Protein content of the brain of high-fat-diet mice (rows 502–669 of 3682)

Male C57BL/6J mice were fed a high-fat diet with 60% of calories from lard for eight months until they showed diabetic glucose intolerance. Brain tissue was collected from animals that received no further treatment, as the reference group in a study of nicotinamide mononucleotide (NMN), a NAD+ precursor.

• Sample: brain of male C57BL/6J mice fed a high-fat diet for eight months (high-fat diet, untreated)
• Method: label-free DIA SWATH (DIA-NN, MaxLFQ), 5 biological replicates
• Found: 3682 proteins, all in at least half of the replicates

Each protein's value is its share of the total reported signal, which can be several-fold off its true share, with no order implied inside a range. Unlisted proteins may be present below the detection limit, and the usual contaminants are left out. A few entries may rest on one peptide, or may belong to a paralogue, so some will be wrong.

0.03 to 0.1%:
Abi2 [P62484]; Acox1 [Q9R0H0]; Acp1 [Q9D358]; Actr3 [Q99JY9]; Adam22 [Q9R1V6]; Akr1a1 [Q9JII6]; Aldh6a1 [Q9EQ20]; Ank1 [Q02357]; Anks1b [Q8BIZ1]; Anxa5 [P48036]; Apoe [P08226]; Arvcf [P98203]; Atp5mj [P56379]; Atp6v1g2 [Q9WTT4]; Cadm4 [Q8R464]; Calb1 [P12658]; Calb2 [Q08331]; Camk2d [Q6PHZ2]; Canx [P35564]; Cap1 [P40124]; Cct2 [P80314]; Cct4 [P80315].
Cct7 [P80313]; Cep152 [A2AUM9]; Cep164 [Q5DU05]; Cfl2 [P45591]; Cmpk1 [Q9DBP5]; Coro1c [Q9WUM4]; Coro2b [Q8BH44]; Ctnnb1 [Q02248]; Ddah1 [Q9CWS0]; Dlg4 [Q62108]; Dnajc6 [Q80TZ3]; Dpysl4 [O35098]; Dpysl5 [Q9EQF6]; Dynlrb1 [P62627]; Echdc2 [Q3TLP5]; Ehd3 [Q9QXY6]; Eif2b4 [Q61749]; Eppk1 [Q8R0W0]; Etfa [Q99LC5]; Etfb [Q9DCW4]; Fkbp1a [P26883]; Gls2 [Q571F8].
Gnai2 [P08752]; Gnaq [P21279]; Gng12 [Q9DAS9]; Gpm6b [P35803]; Gprin1 [Q3UNH4]; Gpx4 [O70325]; Gulo [P58710]; Hadhb [Q99JY0]; Hapln1 [Q9QUP5]; Hnrnpa3 [Q8BG05]; Hnrnpab [Q99020]; Hnrnpc [Q9Z204]; Hnrnpd [Q60668]; Hprt1 [P00493]; Hspa5 [P20029]; Hsph1 [Q61699]; Idh1 [O88844]; Kpnb1 [P70168]; Lasp1 [Q61792]; Lgalsl [Q8VED9]; Lmna [P48678]; Macroh2a1 [Q9QZQ8].
Map1lc3a [Q91VR7]; Map2k4 [P47809]; Mapk3 [Q63844]; Myh9 [Q8VDD5]; Myl6 [Q60605]; Myo5a [Q99104]; Napa [Q9DB05]; NARS1; Nckipsd [Q9ESJ4]; Ndrg3 [Q9QYF9]; Ndufa2 [Q9CQ75]; Ndufb2 [Q9CPU2]; Ndufb3 [Q9CQZ6]; Nedd8 [P29595]; Nefh [P19246]; Oxct1 [Q9D0K2]; Pa2g4 [P50580]; Pde1b [Q01065]; Pde2a [Q922S4]; Pdhx [Q8BKZ9]; Pdxk [Q8K183]; Pgm1 [Q9D0F9].
Pgm2l1 [Q8CAA7]; Pgm5 [Q8BZF8]; Pgrmc1 [O55022]; Plcb1 [Q9Z1B3]; Pld3 [O35405]; Ppa1 [Q9D819]; Ppm1h [Q3UYC0]; Ppp3cb [P48453]; Prep [Q9QUR6]; Prkar2a [P12367]; Psma1 [Q9R1P4]; Psma4 [Q9R1P0]; Psmb4 [P99026]; Rab14 [Q91V41]; Rab19 [P35294]; Rab1b [Q9D1G1]; Rab35 [Q6PHN9]; Rab39a [Q8BHD0]; Rack1 [P68040]; Rilp [Q5ND29]; Rpl12 [P35979]; Rps2 [P25444].
Rps25 [P62852]; Rps28 [P62858]; Rps3 [P62908]; Rps7 [P62082]; Rpsa [P14206]; Rufy3 [Q9D394]; S100b [P50114]; Samm50 [Q8BGH2]; Scamp5 [Q9JKD3]; Septin8 [Q8CHH9]; Sfxn1 [Q99JR1]; Sh3glb2 [Q8R3V5]; Slc2a1 [P17809]; Slc8a2 [Q8K596]; Snrpd3 [P62320]; Srsf2 [Q62093]; Sv2a [Q9JIS5]; Sv2b [Q8BG39]; Syncrip [Q7TMK9]; Tcp1 [P11983]; Tf [Q921I1]; Tmem65 [Q4VAE3].
Tom1 [O88746]; Tom1l2 [Q5SRX1]; Txnl1 [Q8CDN6]; Uqcr11 [Q9CPX8]; Vcan [Q62059]; Vim [P20152]; Vps29 [Q9QZ88]; Vwa8 [Q8CC88]; Wasf1 [Q8R5H6].

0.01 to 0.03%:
Ahcy [P50247]; Anxa7 [Q07076]; Arfgap1 [Q9EPJ9]; Arhgap1 [Q5FWK3]; Arpc5 [Q9CPW4]; Baiap2 [Q8BKX1]; Cacna2d1 [O08532]; Cct6a [P80317]; Cntnap1 [O54991]; Dclk1 [Q9JLM8]; Dmtn [Q9WV69]; Get3 [O54984]; Grhpr [Q91Z53]; Grin1 [P35438]; Mal2 [Q8BI08]; Myef2 [Q8C854]; Ndufs4 [Q9CXZ1]; Nup85 [Q8R480]; Pafah1b1 [P63005]; Pc [Q05920]; Plec [Q9QXS1]; Rida [P52760]; Rps15a [P62245]; Sgip1 [Q8VD37]; Taf6l [Q8R2K4]; Timm50 [Q9D880]; Tpt1 [P63028].